## Homo sapiens PNMA3, Paraneoplastic antigen Ma3

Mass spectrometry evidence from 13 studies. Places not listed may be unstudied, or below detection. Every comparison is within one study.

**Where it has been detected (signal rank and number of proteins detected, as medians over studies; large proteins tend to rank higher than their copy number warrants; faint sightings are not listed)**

• blood neutrophils — #2300 of 4200 (2 studies, 2100 to 2600)
• Huh7 cells — #4300 of 9800 (3 studies, 4000 to 5600)
• 2-cell embryo — #3600 of 6100 (1 study)
• KYSE-270 cells — #4800 of 8300 (1 study)
• ovarian tumor — #4700 of 7300 (1 study)

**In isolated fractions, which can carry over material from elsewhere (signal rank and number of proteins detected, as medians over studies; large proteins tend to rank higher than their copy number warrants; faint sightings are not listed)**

• metastatic melanoma tissue, extracellular vesicles — #1500 of 6000 (1 study)

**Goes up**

• day 17 of differentiation vs day 0 iPSCs [human Ff-I01 iPSCs differentiated into hepatocyte-like cells in 2D culture]: 6.7× (n=2)
• day 21 of differentiation vs day 0 iPSCs [human Ff-I01 iPSCs differentiated into hepatocyte-like cells in 2D culture]: 5.2× (n=3)
• large cell neuroendocrine carcinoma vs adenocarcinoma [early-stage non-small cell lung cancer tumours]: 3.8× (n=10)

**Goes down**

• day 3 of neuronal differentiation vs undifferentiated iPSCs [human KOLF2.1J iPSCs differentiated into neurons in culture]: quantified only in day 0 (n=5)
• day 7 of neuronal differentiation vs undifferentiated iPSCs [human KOLF2.1J iPSCs differentiated into neurons in culture]: 6.8× (n=5)
• day 10 of neuronal differentiation vs undifferentiated iPSCs [human KOLF2.1J iPSCs differentiated into neurons in culture]: 3.8× (n=5)
• day 14 of neuronal differentiation vs undifferentiated iPSCs [human KOLF2.1J iPSCs differentiated into neurons in culture]: 2.3× (n=5)
• ONECUT2 induction with doxycycline vs uninduced [human NCI-H510 small cell lung cancer cells with doxycycline-inducible ONECUT2]: 1.9× (n=4)